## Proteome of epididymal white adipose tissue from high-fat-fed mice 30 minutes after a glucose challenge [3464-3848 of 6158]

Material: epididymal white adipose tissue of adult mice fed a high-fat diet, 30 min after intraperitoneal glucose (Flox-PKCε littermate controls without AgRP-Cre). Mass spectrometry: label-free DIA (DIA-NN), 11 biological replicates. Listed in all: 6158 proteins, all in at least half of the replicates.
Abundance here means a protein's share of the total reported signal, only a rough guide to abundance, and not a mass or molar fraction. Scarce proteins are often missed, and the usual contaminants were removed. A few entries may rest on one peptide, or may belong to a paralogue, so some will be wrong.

| Gene name | Protein | Share (ppm) | Detected in |
| --- | --- | --- | --- |
| Dbr1 | Lariat debranching enzyme | 22 | 10/11 |
| Eif2b2 | Translation initiation factor eIF2B subunit beta | 22 | 11/11 |
| Elp1 | Elongator complex protein 1 | 22 | 11/11 |
| Yif1a | Protein YIF1A | 22 | 11/11 |
| Ap1s1 | AP-1 complex subunit sigma-1A | 22 | 11/11 |
| Igkv14-126 | Immunoglobulin kappa variable 14-126 | 22 | 10/11 |
| Cpb2 | Carboxypeptidase B2 | 22 | 11/11 |
| Cc2d1b | Coiled-coil and C2 domain-containing protein 1B | 22 | 11/11 |
| Pla2g12a | Group XIIA secretory phospholipase A2 | 21 | 10/11 |
| Timm8a1 | Mitochondrial import inner membrane translocase subunit Tim8 A | 21 | 11/11 |
| Ogt | UDP-N-acetylglucosamine--peptide N-acetylglucosaminyltransferase 110 kDa subunit | 21 | 11/11 |
| Washc1 | WASH complex subunit 1 | 21 | 11/11 |
| Cgnl1 | Cingulin-like protein 1 | 21 | 11/11 |
| Irak4 | Interleukin-1 receptor-associated kinase 4 | 21 | 11/11 |
| Bag5 | BAG family molecular chaperone regulator 5 | 21 | 11/11 |
| Snca | Alpha-synuclein | 21 | 11/11 |
| Bad | Bcl2-associated agonist of cell death | 21 | 11/11 |
| Son | Protein SON | 21 | 11/11 |
| Stmn2 | Stathmin-2 | 21 | 7/11 |
| Tbc1d17 | TBC1 domain family member 17 | 21 | 11/11 |
| Gpn2 | GPN-loop GTPase 2 | 21 | 11/11 |
| Supv3l1 | ATP-dependent RNA helicase SUPV3L1, mitochondrial | 21 | 11/11 |
| Mlst8 | Target of rapamycin complex subunit LST8 | 21 | 11/11 |
| Fblim1 | Filamin-binding LIM protein 1 | 21 | 11/11 |
| Ppp4r1 | Serine/threonine-protein phosphatase 4 regulatory subunit 1 | 21 | 11/11 |
| Epg5 | Ectopic P granules protein 5 homolog | 21 | 11/11 |
| Bcr | Breakpoint cluster region protein | 21 | 11/11 |
| Smoc2 | SPARC-related modular calcium-binding protein 2 | 21 | 11/11 |
| C5ar1 | C5a anaphylatoxin chemotactic receptor 1 | 21 | 11/11 |
| Bst1 | ADP-ribosyl cyclase/cyclic ADP-ribose hydrolase 2 | 21 | 11/11 |
| Naa20 | N-alpha-acetyltransferase 20 | 21 | 11/11 |
| Elmo2 | Engulfment and cell motility protein 2 | 21 | 11/11 |
| Frg1 | Protein FRG1 | 21 | 11/11 |
| Slc44a2 | Choline transporter-like protein 2 | 21 | 11/11 |
| Macrod1 | ADP-ribose glycohydrolase MACROD1 | 21 | 11/11 |
| Sirt5 | NAD-dependent protein deacylase sirtuin-5, mitochondrial | 21 | 11/11 |
| Mpdz | Multiple PDZ domain protein | 21 | 11/11 |
| Wasl | Actin nucleation-promoting factor WASL | 21 | 11/11 |
| Engase | Cytosolic endo-beta-N-acetylglucosaminidase | 21 | 11/11 |
| Xrn2 | 5'-3' exoribonuclease 2 | 21 | 11/11 |
| Syde1 | Rho GTPase-activating protein SYDE1 | 21 | 11/11 |
| Jcad | Junctional cadherin 5-associated protein | 21 | 11/11 |
| Ddx39a | ATP-dependent RNA helicase DDX39A | 21 | 11/11 |
| Nudt8 | Mitochondrial coenzyme A diphosphatase NUDT8 | 21 | 10/11 |
| S100a8 | Protein S100-A8 | 21 | 11/11 |
| Ubl3 | Ubiquitin-like protein 3 | 21 | 11/11 |
| Map2k4 | Dual specificity mitogen-activated protein kinase kinase 4 | 21 | 11/11 |
| Ric8a | Chaperone Ric-8A | 21 | 11/11 |
| Acy1 | Aminoacylase-1 | 21 | 11/11 |
| Pawr | PRKC apoptosis WT1 regulator protein | 21 | 11/11 |
| Slc43a1 | Large neutral amino acids transporter small subunit 3 | 21 | 11/11 |
| Mpeg1 | Macrophage-expressed gene 1 protein | 21 | 11/11 |
| Foxk1 | Forkhead box protein K1 | 21 | 11/11 |
| Cstf1 | Cleavage stimulation factor subunit 1 | 21 | 11/11 |
| Stambp | STAM-binding protein | 21 | 11/11 |
| Sult2a8 | Sulfotransferase 2A8 | 21 | 11/11 |
| Isca2 | Iron-sulfur cluster assembly 2 homolog, mitochondrial | 21 | 11/11 |
| Islr | Immunoglobulin superfamily containing leucine-rich repeat protein | 21 | 11/11 |
| Tns3 | Tensin-3 | 21 | 11/11 |
| Mapk9 | Mitogen-activated protein kinase 9 | 21 | 11/11 |
| Znf598 | E3 ubiquitin-protein ligase ZNF598 | 21 | 11/11 |
| Cul2 | Cullin-2 | 21 | 11/11 |
| Ybx3 | Y-box-binding protein 3 | 21 | 11/11 |
| Ece1 | Endothelin-converting enzyme 1 | 21 | 11/11 |
| Ghitm | Growth hormone-inducible transmembrane protein | 21 | 11/11 |
| Smad3 | Mothers against decapentaplegic homolog 3 | 21 | 10/11 |
| Maged2 |  | 21 | 11/11 |
| Wdr11 | WD repeat-containing protein 11 | 21 | 11/11 |
| Fcho2 | F-BAR domain only protein 2 | 21 | 11/11 |
| Xpo7 | Exportin-7 | 21 | 11/11 |
| Dmac2l | ATP synthase subunit s, mitochondrial | 21 | 11/11 |
| Emc9 | ER membrane protein complex subunit 9 | 21 | 11/11 |
| Gng11 | Guanine nucleotide-binding protein G(I)/G(S)/G(O) subunit gamma-11 | 21 | 11/11 |
| Ltv1 | Protein LTV1 homolog | 21 | 11/11 |
| Riok3 | Serine/threonine-protein kinase RIO3 | 21 | 11/11 |
| Gpr107 | Protein GPR107 | 21 | 11/11 |
| Igkv12-44 |  | 21 | 11/11 |
| Mmp12 | Macrophage metalloelastase | 21 | 10/11 |
| Hdgfl3 | Hepatoma-derived growth factor-related protein 3 | 21 | 11/11 |
| Ankrd39 | Ankyrin repeat domain-containing protein 39 | 21 | 7/11 |
| P4ha2 | Prolyl 4-hydroxylase subunit alpha-2 | 21 | 11/11 |
| Plcb3 | 1-phosphatidylinositol 4,5-bisphosphate phosphodiesterase beta-3 | 21 | 11/11 |
| Angptl4 | Angiopoietin-related protein 4 | 21 | 11/11 |
| Map4k3 | Mitogen-activated protein kinase kinase kinase kinase 3 | 21 | 11/11 |
| Mtch1 | Mitochondrial carrier homolog 1 | 21 | 11/11 |
| Kctd12b |  | 21 | 11/11 |
| Mettl7b |  | 21 | 11/11 |
| Pum2 | Pumilio homolog 2 | 21 | 11/11 |
| Rpl29 | Large ribosomal subunit protein eL29 | 21 | 11/11 |
| Tmem65 | Transmembrane protein 65 | 20 | 11/11 |
| Dpy30 | Protein dpy-30 homolog | 20 | 11/11 |
| Fdxr | NADPH:adrenodoxin oxidoreductase, mitochondrial | 20 | 11/11 |
| Timm29 | Mitochondrial import inner membrane translocase subunit Tim29 | 20 | 11/11 |
| Unc119b | Protein unc-119 homolog B | 20 | 11/11 |
| Arap1 | Arf-GAP with Rho-GAP domain, ANK repeat and PH domain-containing protein 1 | 20 | 11/11 |
| Ppie | Peptidyl-prolyl cis-trans isomerase E | 20 | 11/11 |
| Aldob | Fructose-bisphosphate aldolase B | 20 | 11/11 |
| Grsf1 | G-rich sequence factor 1 | 20 | 11/11 |
| Opa3 | Optic atrophy 3 protein homolog | 20 | 11/11 |
| Crot | Peroxisomal carnitine O-octanoyltransferase | 20 | 11/11 |
| Tbc1d8b | TBC1 domain family member 8B | 20 | 11/11 |
| Fkbp15 | FK506-binding protein 15 | 20 | 11/11 |
| Mfsd1 | Lysosomal dipeptide transporter MFSD1 | 20 | 11/11 |
| Comtd1 | Catechol O-methyltransferase domain-containing protein 1 | 20 | 11/11 |
| Tor1a | Torsin-1A | 20 | 11/11 |
| Fdx1 | Adrenodoxin, mitochondrial | 20 | 11/11 |
| Ppm1h | Protein phosphatase 1H | 20 | 11/11 |
| Ccm2 | Cerebral cavernous malformations protein 2 homolog | 20 | 11/11 |
| Fam3c | Protein FAM3C | 20 | 11/11 |
| Commd5 | COMM domain-containing protein 5 | 20 | 11/11 |
| Ly6e | Lymphocyte antigen 6E | 20 | 11/11 |
| Coro2b | Coronin-2B | 20 | 11/11 |
| Notch2 | Neurogenic locus notch homolog protein 2 | 20 | 11/11 |
| Adap2 | Arf-GAP with dual PH domain-containing protein 2 | 20 | 11/11 |
| Ttpal | Alpha-tocopherol transfer protein-like | 20 | 11/11 |
| Arhgap35 | Rho GTPase-activating protein 35 | 20 | 11/11 |
| Rnps1 | RNA-binding protein with serine-rich domain 1 | 20 | 11/11 |
| Ifngr1 | Interferon gamma receptor 1 | 20 | 11/11 |
| Ugt1a6b |  | 20 | 11/11 |
| Cstf2 | Cleavage stimulation factor subunit 2 | 20 | 11/11 |
| Cblb | E3 ubiquitin-protein ligase CBL-B | 20 | 10/11 |
| Amacr | Alpha-methylacyl-CoA racemase | 20 | 11/11 |
| Sf3b5 | Splicing factor 3B subunit 5 | 20 | 11/11 |
| Plcb1 | 1-phosphatidylinositol 4,5-bisphosphate phosphodiesterase beta-1 | 20 | 11/11 |
| Erlec1 | Endoplasmic reticulum lectin 1 | 20 | 11/11 |
| Efl1 | Elongation factor-like GTPase 1 | 20 | 11/11 |
| Fnbp1l | Formin-binding protein 1-like | 20 | 11/11 |
| Ptcd3 | Small ribosomal subunit protein mS39 | 20 | 11/11 |
| Larp1 | La-related protein 1 | 20 | 11/11 |
| Naprt | Nicotinate phosphoribosyltransferase | 20 | 11/11 |
| Pnn | Pinin | 20 | 11/11 |
| Ctif | CBP80/20-dependent translation initiation factor | 20 | 11/11 |
| Enpp3 | Ectonucleotide pyrophosphatase/phosphodiesterase family member 3 | 20 | 11/11 |
| Nup50 | Nuclear pore complex protein Nup50 | 20 | 11/11 |
| Hcfc1 | Host cell factor 1 | 20 | 11/11 |
| Ddx46 | Probable ATP-dependent RNA helicase DDX46 | 20 | 11/11 |
| Cdk18 | Cyclin-dependent kinase 18 | 20 | 8/11 |
| Commd1 | COMM domain-containing protein 1 | 20 | 11/11 |
| Mthfd1l | Monofunctional C1-tetrahydrofolate synthase, mitochondrial | 20 | 11/11 |
| Rp2 | Protein XRP2 | 20 | 11/11 |
| Grk2 | Beta-adrenergic receptor kinase 1 | 20 | 11/11 |
| Tmed3 | Transmembrane emp24 domain-containing protein 3 | 20 | 11/11 |
| Nubpl | Iron-sulfur cluster transfer protein NUBPL | 20 | 11/11 |
| Smad2 | Mothers against decapentaplegic homolog 2 | 20 | 11/11 |
| Kif1c | Kinesin-like protein KIF1C | 20 | 11/11 |
| Armc10 | Armadillo repeat-containing protein 10 | 20 | 11/11 |
| Ipo9 | Importin-9 | 20 | 11/11 |
| Ifi47 |  | 20 | 11/11 |
| Ccz1 | Vacuolar fusion protein CCZ1 homolog | 20 | 11/11 |
| Masp2 | Mannan-binding lectin serine protease 2 | 20 | 11/11 |
| Adap1 |  | 20 | 11/11 |
| Fam20b | Glycosaminoglycan xylosylkinase | 20 | 11/11 |
| Gcc1 | GRIP and coiled-coil domain-containing protein 1 | 20 | 11/11 |
| Kif3b | Kinesin-like protein KIF3B | 20 | 11/11 |
| Dmd | Dystrophin | 20 | 11/11 |
| Lgals9 | Galectin-9 | 20 | 11/11 |
| Mcmbp | Mini-chromosome maintenance complex-binding protein | 20 | 11/11 |
| Ndufaf4 | NADH dehydrogenase [ubiquinone] 1 alpha subcomplex assembly factor 4 | 20 | 11/11 |
| Abca1 | Phospholipid-transporting ATPase ABCA1 | 20 | 11/11 |
| Irf5 | Interferon regulatory factor 5 | 20 | 11/11 |
| Nup54 | Nuclear pore complex protein Nup54 | 20 | 11/11 |
| Cog5 | Conserved oligomeric Golgi complex subunit 5 | 20 | 11/11 |
| Micall1 | MICAL-like protein 1 | 20 | 11/11 |
| Cd99l2 | CD99 antigen-like protein 2 | 20 | 11/11 |
| Antxr2 | Anthrax toxin receptor 2 | 20 | 11/11 |
| Tsfm | Elongation factor Ts, mitochondrial | 20 | 11/11 |
| Ppp6c | Serine/threonine-protein phosphatase 6 catalytic subunit | 20 | 11/11 |
| Msrb2 | Methionine-R-sulfoxide reductase B2, mitochondrial | 20 | 11/11 |
| Pitpnc1 | Cytoplasmic phosphatidylinositol transfer protein 1 | 20 | 11/11 |
| Mrpl10 | Large ribosomal subunit protein uL10m | 20 | 11/11 |
| Dusp12 | Dual specificity protein phosphatase 12 | 20 | 6/11 |
| Aamp |  | 20 | 11/11 |
| Selenoo | Protein adenylyltransferase SelO, mitochondrial | 20 | 11/11 |
| Cln6 |  | 20 | 11/11 |
| Vps13d |  | 20 | 11/11 |
| Ctnna2 | Catenin alpha-2 | 20 | 11/11 |
| Cog8 | Conserved oligomeric Golgi complex subunit 8 | 20 | 11/11 |
| Oxsm | 3-oxoacyl-[acyl-carrier-protein] synthase, mitochondrial | 20 | 11/11 |
| Rnf114 | E3 ubiquitin-protein ligase RNF114 | 20 | 11/11 |
| Cd209d | CD209 antigen-like protein D | 20 | 11/11 |
| Clic5 | Chloride intracellular channel protein 5 | 20 | 11/11 |
| Trip10 | Cdc42-interacting protein 4 | 20 | 11/11 |
| Sil1 | Nucleotide exchange factor SIL1 | 20 | 11/11 |
| Pikfyve | 1-phosphatidylinositol 3-phosphate 5-kinase | 20 | 11/11 |
| Hal | Histidine ammonia-lyase | 20 | 6/11 |
| Serhl | Serine hydrolase-like protein | 20 | 11/11 |
| Kcmf1 | E3 ubiquitin-protein ligase KCMF1 | 20 | 11/11 |
| Stk39 | STE20/SPS1-related proline-alanine-rich protein kinase | 20 | 11/11 |
| Wdr43 | WD repeat-containing protein 43 | 20 | 11/11 |
| Cdc23 | Cell division cycle protein 23 homolog | 20 | 11/11 |
| Ncf1 | Neutrophil cytosol factor 1 | 19 | 11/11 |
| Rab12 | Ras-related protein Rab-12 | 19 | 11/11 |
| Cox20 | Cytochrome c oxidase assembly protein COX20, mitochondrial | 19 | 11/11 |
| Clasp2 | CLIP-associating protein 2 | 19 | 11/11 |
| Fam91a1 | Protein FAM91A1 | 19 | 11/11 |
| Clcn7 | H(+)/Cl(-) exchange transporter 7 | 19 | 11/11 |
| Trafd1 | TRAF-type zinc finger domain-containing protein 1 | 19 | 11/11 |
| Dkc1 | H/ACA ribonucleoprotein complex subunit DKC1 | 19 | 11/11 |
| Cdc16 | Cell division cycle protein 16 homolog | 19 | 11/11 |
| Cacna2d1 | Voltage-dependent calcium channel subunit alpha-2/delta-1 | 19 | 11/11 |
| Atpaf2 | ATP synthase mitochondrial F1 complex assembly factor 2 | 19 | 11/11 |
| Fam98b | Protein FAM98B | 19 | 11/11 |
| Aqr | RNA helicase aquarius | 19 | 11/11 |
| Ptpre | Receptor-type tyrosine-protein phosphatase epsilon | 19 | 11/11 |
| Dhx36 | ATP-dependent DNA/RNA helicase DHX36 | 19 | 11/11 |
| Tmem263 | Transmembrane protein 263 | 19 | 11/11 |
| Ctnnbl1 | Beta-catenin-like protein 1 | 19 | 11/11 |
| Pik3cg | Phosphatidylinositol 4,5-bisphosphate 3-kinase catalytic subunit gamma isoform | 19 | 11/11 |
| Golph3 | Golgi phosphoprotein 3 | 19 | 11/11 |
| Rab31 | Ras-related protein Rab-31 | 19 | 11/11 |
| Cog3 | Conserved oligomeric Golgi complex subunit 3 | 19 | 11/11 |
| Apba2 | Amyloid-beta A4 precursor protein-binding family A member 2 | 19 | 11/11 |
| Wdr45 | WD repeat domain phosphoinositide-interacting protein 4 | 19 | 11/11 |
| Scamp1 | Secretory carrier-associated membrane protein 1 | 19 | 11/11 |
| Ppcdc | Phosphopantothenoylcysteine decarboxylase | 19 | 11/11 |
| Ovca2 | Esterase OVCA2 | 19 | 11/11 |
| Eml1 | Echinoderm microtubule-associated protein-like 1 | 19 | 11/11 |
| Arhgef11 |  | 19 | 11/11 |
| Impact | Protein IMPACT | 19 | 11/11 |
| Klc4 | Kinesin light chain 4 | 19 | 11/11 |
| Ecsit | Evolutionarily conserved signaling intermediate in Toll pathway, mitochondrial | 19 | 11/11 |
| Mettl9 | Protein-L-histidine N-pros-methyltransferase | 19 | 11/11 |
| Aasdhppt | L-aminoadipate-semialdehyde dehydrogenase-phosphopantetheinyl transferase | 19 | 11/11 |
| Dars2 | Aspartate--tRNA ligase, mitochondrial | 19 | 11/11 |
| Rps6ka4 | Ribosomal protein S6 kinase alpha-4 | 19 | 11/11 |
| Mcm7 | DNA replication licensing factor MCM7 | 19 | 11/11 |
| Cdk2 | Cyclin-dependent kinase 2 | 19 | 11/11 |
| Uevld | Ubiquitin-conjugating enzyme E2 variant 3 | 19 | 11/11 |
| Pyurf | Protein preY, mitochondrial | 19 | 11/11 |
| Erh | Enhancer of rudimentary homolog | 19 | 11/11 |
| Tmem30a | Cell cycle control protein 50A | 19 | 11/11 |
| Snx27 | Sorting nexin-27 | 19 | 11/11 |
| Mrpl46 | Large ribosomal subunit protein mL46 | 19 | 11/11 |
| Aftph | Aftiphilin | 19 | 11/11 |
| Pgam5 | Serine/threonine-protein phosphatase PGAM5, mitochondrial | 19 | 11/11 |
| Tubb2b | Tubulin beta-2B chain | 19 | 11/11 |
| Tmem9b | Transmembrane protein 9B | 19 | 11/11 |
| Adgre1 | Adhesion G protein-coupled receptor E1 | 19 | 10/11 |
| Rab22a | Ras-related protein Rab-22A | 19 | 11/11 |
| Iglc3 | Ig lambda-3 chain C region | 19 | 10/11 |
| Gtf2a1 | Transcription initiation factor IIA subunit 1 | 19 | 9/11 |
| Drg1 | Developmentally-regulated GTP-binding protein 1 | 19 | 11/11 |
| Epn2 | Epsin-2 | 19 | 11/11 |
| Vps33b | Vacuolar protein sorting-associated protein 33B | 19 | 11/11 |
| Macroh2a2 | Core histone macro-H2A.2 | 19 | 11/11 |
| Serpinb8 | Serpin B8 | 19 | 11/11 |
| Prkacb | cAMP-dependent protein kinase catalytic subunit beta | 19 | 11/11 |
| Spag7 | Sperm-associated antigen 7 | 19 | 11/11 |
| 1700030J22Rik |  | 19 | 9/11 |
| Maip1 | m-AAA protease-interacting protein 1, mitochondrial | 19 | 11/11 |
| Pstpip2 | Proline-serine-threonine phosphatase-interacting protein 2 | 19 | 11/11 |
| Lsm1 | U6 snRNA-associated Sm-like protein LSm1 | 19 | 11/11 |
| Irgq | Immunity-related GTPase family Q protein | 19 | 11/11 |
| Usp39 | Ubiquitin carboxyl-terminal hydrolase 39 | 19 | 11/11 |
| Poglut1 | Protein O-glucosyltransferase 1 | 19 | 11/11 |
| Ralgapa2 | Ral GTPase-activating protein subunit alpha-2 | 19 | 11/11 |
| Smarce1 | SWI/SNF-related matrix-associated actin-dependent regulator of chromatin subfamily E member 1 | 19 | 11/11 |
| Dnmbp | Dynamin-binding protein | 19 | 11/11 |
| Mettl27 |  | 19 | 11/11 |
| Amy2 |  | 19 | 10/11 |
| Vhl | von Hippel-Lindau disease tumor suppressor | 19 | 11/11 |
| Dpagt1 | UDP-N-acetylglucosamine--dolichyl-phosphate N-acetylglucosaminephosphotransferase | 19 | 11/11 |
| Sp100 | Nuclear autoantigen Sp-100 | 19 | 11/11 |
| Bccip | BRCA2 and CDKN1A-interacting protein | 19 | 11/11 |
| Luc7l | Putative RNA-binding protein Luc7-like 1 | 19 | 11/11 |
| Rabep2 | Rab GTPase-binding effector protein 2 | 19 | 11/11 |
| Smoc1 | SPARC-related modular calcium-binding protein 1 | 19 | 11/11 |
| Ciao3 | Cytosolic iron-sulfur assembly component 3 | 19 | 11/11 |
| Syne3 | Nesprin-3 | 19 | 11/11 |
| Pdcd4 | Programmed cell death protein 4 | 19 | 11/11 |
| Sult1e1 | Sulfotransferase 1E1 | 19 | 11/11 |
| Nrbf2 | Nuclear receptor-binding factor 2 | 19 | 11/11 |
| Nck1 | SH2/SH3 adapter protein Nck1 | 19 | 11/11 |
| P2rx7 | P2X purinoceptor 7 | 19 | 10/11 |
| Ubfd1 | Ubiquitin domain-containing protein UBFD1 | 18 | 11/11 |
| Tmed1 | Transmembrane emp24 domain-containing protein 1 | 18 | 11/11 |
| Clpb | Mitochondrial disaggregase | 18 | 11/11 |
| Ahcyl1 | S-adenosylhomocysteine hydrolase-like protein 1 | 18 | 10/11 |
| Trim25 | E3 ubiquitin/ISG15 ligase TRIM25 | 18 | 11/11 |
| Prpf4 | U4/U6 small nuclear ribonucleoprotein Prp4 | 18 | 11/11 |
| Map3k20 | Mitogen-activated protein kinase kinase kinase 20 | 18 | 11/11 |
| Kcnab2 | Voltage-gated potassium channel subunit beta-2 | 18 | 11/11 |
| Nup214 | Nuclear pore complex protein Nup214 | 18 | 11/11 |
| Mrpl3 | Large ribosomal subunit protein uL3m | 18 | 11/11 |
| Ighv1-9 |  | 18 | 11/11 |
| Luzp1 | Leucine zipper protein 1 | 18 | 11/11 |
| Mrpl22 | Large ribosomal subunit protein uL22m | 18 | 11/11 |
| Cbl | E3 ubiquitin-protein ligase CBL | 18 | 11/11 |
| Septin6 | Septin-6 | 18 | 11/11 |
| Acad10 | Acyl-CoA dehydrogenase family member 10 | 18 | 11/11 |
| Cops7b | COP9 signalosome complex subunit 7b | 18 | 11/11 |
| Cog6 | Conserved oligomeric Golgi complex subunit 6 | 18 | 11/11 |
| Fxr1 | RNA-binding protein FXR1 | 18 | 11/11 |
| Peg10 | Retrotransposon-derived protein PEG10 | 18 | 11/11 |
| Leo1 | RNA polymerase-associated protein LEO1 | 18 | 11/11 |
| Msrb1 | Methionine-R-sulfoxide reductase B1 | 18 | 11/11 |
| Kif2a | Kinesin-like protein KIF2A | 18 | 11/11 |
| Ighv1-52 |  | 18 | 9/11 |
| Ciapin1 | Anamorsin | 18 | 11/11 |
| Ypel5 | Protein yippee-like 5 | 18 | 11/11 |
| Pctp | Phosphatidylcholine transfer protein | 18 | 10/11 |
| Edem3 | ER degradation-enhancing alpha-mannosidase-like protein 3 | 18 | 11/11 |
| Pum1 | Pumilio homolog 1 | 18 | 11/11 |
| Elac2 | Zinc phosphodiesterase ELAC protein 2 | 18 | 11/11 |
| Ppl | Periplakin | 18 | 11/11 |
| Rab3a | Ras-related protein Rab-3A | 18 | 10/11 |
| Chmp2b | Charged multivesicular body protein 2b | 18 | 10/11 |
| Psmg4 | Proteasome assembly chaperone 4 | 18 | 11/11 |
| Rufy3 | Protein RUFY3 | 18 | 11/11 |
| Dgat2 | Diacylglycerol O-acyltransferase 2 | 18 | 11/11 |
| Mocs1 | Molybdenum cofactor biosynthesis protein 1 | 18 | 11/11 |
| Mrps24 | Small ribosomal subunit protein uS3m | 18 | 11/11 |
| Oma1 | Metalloendopeptidase OMA1, mitochondrial | 18 | 11/11 |
| Commd10 | COMM domain-containing protein 10 | 18 | 11/11 |
| Ssu72 | RNA polymerase II subunit A C-terminal domain phosphatase SSU72 | 18 | 11/11 |
| Nckipsd | NCK-interacting protein with SH3 domain | 18 | 11/11 |
| Luc7l3 | Luc7-like protein 3 | 18 | 11/11 |
| Senp8 | Sentrin-specific protease 8 | 18 | 11/11 |
| Msln | Mesothelin | 18 | 11/11 |
| Dok1 | Docking protein 1 | 18 | 11/11 |
| Bcar1 | Breast cancer anti-estrogen resistance protein 1 | 18 | 11/11 |
| Ggcx | Vitamin K-dependent gamma-carboxylase | 18 | 11/11 |
| Dpp9 | Dipeptidyl peptidase 9 | 18 | 11/11 |
| Rbx1 | E3 ubiquitin-protein ligase RBX1 | 18 | 11/11 |
| Sptlc1 | Serine palmitoyltransferase 1 | 18 | 11/11 |
| Mst1r | Macrophage-stimulating protein receptor | 18 | 11/11 |
| Bcap29 | B-cell receptor-associated protein 29 | 18 | 11/11 |
| Pdk3 | [Pyruvate dehydrogenase (acetyl-transferring)] kinase isozyme 3, mitochondrial | 18 | 11/11 |
| Cntfr | Ciliary neurotrophic factor receptor subunit alpha | 18 | 11/11 |
| Naa10 | N-alpha-acetyltransferase 10 | 18 | 11/11 |
| Sephs2 | Selenide, water dikinase 2 | 18 | 11/11 |
| Aaas | Aladin | 18 | 11/11 |
| Snapin | SNARE-associated protein Snapin | 18 | 11/11 |
| Ttc9c | Tetratricopeptide repeat protein 9C | 18 | 11/11 |
| Eef2k | Eukaryotic elongation factor 2 kinase | 18 | 11/11 |
| Sco2 | Protein SCO2 homolog, mitochondrial | 18 | 11/11 |
| Mrps9 | Small ribosomal subunit protein uS9m | 18 | 11/11 |
| Lman2l | VIP36-like protein | 18 | 11/11 |
| Trim12c |  | 18 | 11/11 |
| Get1 | Guided entry of tail-anchored proteins factor 1 | 18 | 11/11 |
| Tmem214 | Transmembrane protein 214 | 18 | 11/11 |
| Gramd1b | Protein Aster-B | 18 | 11/11 |
| Mib1 | E3 ubiquitin-protein ligase MIB1 | 18 | 11/11 |
| Ascc2 | Activating signal cointegrator 1 complex subunit 2 | 18 | 11/11 |
| Lonp2 | Lon protease homolog 2, peroxisomal | 18 | 11/11 |
| Csrp2 | Cysteine and glycine-rich protein 2 | 18 | 11/11 |
| Cystm1 | Cysteine-rich and transmembrane domain-containing protein 1 | 18 | 10/11 |
| Cdk4 | Cyclin-dependent kinase 4 | 18 | 11/11 |
| Sdf2 | Stromal cell-derived factor 2 | 18 | 11/11 |
| Tmem160 | Transmembrane protein 160 | 18 | 11/11 |
| Mlip | Muscular LMNA-interacting protein | 17 | 10/11 |
| Baz1b | Tyrosine-protein kinase BAZ1B | 17 | 11/11 |
| Srp14 | Signal recognition particle 14 kDa protein | 17 | 11/11 |
| Vps51 | Vacuolar protein sorting-associated protein 51 homolog | 17 | 11/11 |
| Gtf3c5 | General transcription factor 3C polypeptide 5 | 17 | 11/11 |
| L2hgdh | L-2-hydroxyglutarate dehydrogenase, mitochondrial | 17 | 11/11 |
| Taok1 | Serine/threonine-protein kinase TAO1 | 17 | 11/11 |
| Ncbp2 | Nuclear cap-binding protein subunit 2 | 17 | 11/11 |
| Aak1 | AP2-associated protein kinase 1 | 17 | 11/11 |
| Tmem175 | Endosomal/lysosomal proton channel TMEM175 | 17 | 11/11 |
| Pld2 | Phospholipase D2 | 17 | 11/11 |
| Slc39a11 | Zinc transporter ZIP11 | 17 | 11/11 |
| Sun2 | SUN domain-containing protein 2 | 17 | 10/11 |
| Mob2 | MOB kinase activator 2 | 17 | 10/11 |
| Ighv3-5 | Immunoglobulin heavy variable 3-5 | 17 | 11/11 |
| Brat1 | Integrator complex assembly factor BRAT1 | 17 | 11/11 |
| Tspan4 | Tetraspanin-4 | 17 | 9/11 |
| Pakap | PALM2-AKAP2 fusion protein | 17 | 9/11 |
| Ears2 | Nondiscriminating glutamyl-tRNA synthetase EARS2, mitochondrial | 17 | 11/11 |
| Vmp1 | Vacuole membrane protein 1 | 17 | 11/11 |
| Slc39a3 | Zinc transporter ZIP3 | 17 | 10/11 |
| Brap | BRCA1-associated protein | 17 | 11/11 |
| Tbc1d10b | TBC1 domain family member 10B | 17 | 11/11 |
| Slc39a7 | Zinc transporter SLC39A7 | 17 | 11/11 |
| Ifnar2 | Interferon alpha/beta receptor 2 | 17 | 9/11 |
| Uhrf1bp1 |  | 17 | 11/11 |
| Igfbp4 | Insulin-like growth factor-binding protein 4 | 17 | 11/11 |
| Zfand1 | AN1-type zinc finger protein 1 | 17 | 9/11 |
| Klhl22 | Kelch-like protein 22 | 17 | 11/11 |
| Efna5 | Ephrin-A5 | 17 | 11/11 |
| Sh2b2 | SH2B adapter protein 2 | 17 | 11/11 |
| Fam3a | Protein FAM3A | 17 | 11/11 |
| Slc36a2 | Proton-coupled amino acid transporter 2 | 17 | 11/11 |
| Dis3 | Exosome complex exonuclease RRP44 | 17 | 11/11 |
| Chkb | Choline/ethanolamine kinase | 17 | 11/11 |